== LOC100810850 – Fumarate hydratase in Glycine max ==

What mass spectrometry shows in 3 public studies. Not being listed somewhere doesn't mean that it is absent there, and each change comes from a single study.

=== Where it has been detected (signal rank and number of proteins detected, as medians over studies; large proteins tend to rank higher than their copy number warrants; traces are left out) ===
root — #400 of 5500 (1 study)
leaf — #1200 of 7200 (1 study)
radicle — #830 of 3100 (1 study)